## Metabolite changes in mouse kidney epithelial cells lacking fumarate hydratase (Fh1) compared with Fh1fl/fl parental cells

Fumarate hydratase catalyses the TCA-cycle step from fumarate to malate. Its loss causes hereditary leiomyomatosis and renal cell cancer, and the fumarate that builds up can succinate cysteine residues. Here, two Fh1-deleted mouse kidney epithelial clones were compared with their Fh1fl/fl parental cells, all treated with a non-targeting control siRNA for 72 hours.

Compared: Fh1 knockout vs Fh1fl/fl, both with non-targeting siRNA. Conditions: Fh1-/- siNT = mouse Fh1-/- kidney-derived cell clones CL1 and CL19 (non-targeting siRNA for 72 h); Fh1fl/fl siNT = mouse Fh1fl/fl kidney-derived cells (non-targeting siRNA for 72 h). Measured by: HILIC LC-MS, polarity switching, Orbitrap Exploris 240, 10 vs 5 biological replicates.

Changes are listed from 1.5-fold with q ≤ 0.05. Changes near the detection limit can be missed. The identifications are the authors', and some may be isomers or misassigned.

Of 234 compounds compared, 29 were higher and 32 lower in “Fh1-/- siNT” than in “Fh1fl/fl siNT”.

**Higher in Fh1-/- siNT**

| molecule | fold | q |
| --- | --- | --- |
| S-(2-Succinyl)cysteine | 210x | 9e-07 |
| Argininosuccinic acid | 94x | 3e-05 |
| NADH | 37x | 0.04 |
| Fumaric acid | 24x | 3e-05 |
| 12,13-DiHOME | 17x | 0.02 |
| Choline | 5.1x | 0.002 |
| 1-Methylnicotinamide | 5.1x | 0.007 |
| UDP-glucuronic acid | 4.8x | 0.01 |
| N6,N6,N6-Trimethyllysine | 4.2x | 0.02 |
| Cystine | 3x | 0.04 |
| 4-Pyridoxic acid | 3x | 0.01 |
| N-Acetylneuraminic acid | 2.7x | 0.001 |
| Glycerol 3-phosphate | 2.6x | 0.006 |
| Coenzyme A | 2.6x | 0.04 |
| Arachidonic acid | 2.6x | 0.02 |
| Serine | 2.6x | 0.01 |
| Anserine | 2.3x | 0.03 |
| GDP-hexose | 2.3x | 0.009 |
| Carnosine | 2.2x | 0.03 |
| Lactic acid | 2.2x | 0.008 |
| Fructose 6-phosphate | 2.1x | 0.008 |
| Glucose 6-phosphate | 2x | 0.02 |
| GDP | 2x | 0.01 |
| Adenosine | 2x | 0.03 |
| Glutamine | 1.8x | 0.008 |
| Glutathione | 1.7x | 0.02 |
| 5-Methylcytidine | 1.6x | 0.05 |
| Ribothymidine | 1.5x | 0.02 |
| ADP | 1.5x | 0.05 |

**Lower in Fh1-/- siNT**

| metabolite | fold | q |
| --- | --- | --- |
| Phosphoserine | 11x | 0.02 |
| CAR 3:0 | 10x | 0.0005 |
| gamma-Glutamylvaline | 9.1x | 3e-05 |
| gamma-Glutamylleucine | 8.3x | 3e-05 |
| Malic acid | 7.6x | 5e-05 |
| CAR 5:0 | 7.5x | 0.0006 |
| Aconitic acid | 7x | 0.0001 |
| Ophthalmic acid | 6x | 0.01 |
| N-Acetylaspartylglutamic acid | 5.1x | 0.008 |
| Glycyl-glutamic acid | 4.1x | 0.03 |
| gamma-Glutamylglycine | 4.1x | 0.03 |
| 2-Oxoglutaric acid | 4.1x | 0.004 |
| N-Acetylaspartic acid | 4x | 0.002 |
| Glutamic acid | 3.7x | 0.0004 |
| N-Acetylglutamic acid | 3.6x | 0.001 |
| Proline | 3.5x | 0.02 |
| Aspartic acid | 3.3x | 0.004 |
| 4-Imidazolone-5-propionic acid | 3.1x | 0.0003 |
| Homocitrulline | 2.4x | 0.02 |
| 2-Hydroxyglutaric acid | 2.3x | 0.02 |
| Leucyl-proline | 2.3x | 0.02 |
| N-Acetylserine | 2.2x | 0.03 |
| S-Adenosylhomocysteine | 2.2x | 0.03 |
| Phenylalanylproline | 2.2x | 0.03 |
| 1-Methyladenosine | 2.1x | 0.01 |
| Glycerol 2-phosphate | 2x | 0.03 |
| N-Acetylthreonine | 1.9x | 0.02 |
| Seryl-alanine | 1.8x | 0.03 |
| Phosphocreatine | 1.8x | 0.02 |
| Pantothenic acid | 1.7x | 0.03 |
| Alanine | 1.5x | 0.008 |
| Citrulline | 1.5x | 0.02 |

Fumarate, S-(2-succinyl)cysteine and argininosuccinate rise sharply, the expected signature of fumarate accumulation, while the downstream TCA intermediates malate, aconitate and 2-oxoglutarate fall. Glutamate, aspartate, proline and gamma-glutamyl dipeptides also decrease, and glutathione and cystine increase, in line with a remodelled redox and amino acid metabolism. The knockout side pools two separately derived clones, which show the change to a similar degree.